Title: TOUSLED Serine/threonine-protein kinase TOUSLED in Arabidopsis thaliana

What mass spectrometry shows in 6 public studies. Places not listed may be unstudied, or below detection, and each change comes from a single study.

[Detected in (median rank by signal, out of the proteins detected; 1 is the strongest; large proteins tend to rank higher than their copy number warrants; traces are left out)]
* mature pollen; #2200 of 3700 (1 study)
* seedling; #3900 of 5800 (1 study)

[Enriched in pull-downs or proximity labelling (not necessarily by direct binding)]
* ASF1B pull-down vs Col-0 control [pull-downs from young inflorescences of Arabidopsis thaliana Col-0 plants]: quantified only in ASF1B bait (n=3)
* TRB3-GFP pull-down vs EDS1-GFP background control [anti-GFP pull-downs from nuclei-enriched extracts of leaves of transgenic Arabidopsis thaliana plants]: 2.1-fold (n=3)
* histone H2B-TurboID pull-down vs nuclear TurboID-YFP control [biotin-labelled streptavidin pull-downs from transgenic Arabidopsis thaliana seedlings expressing nuclear TurboID-YFP]: 2.5-fold (n=3)
* ACINUS ΔRSB-TurboID pull-down vs YFP-TurboID control [streptavidin pull-downs from biotin-treated Arabidopsis thaliana seedlings expressing TurboID fusions]: 2-fold (n=3)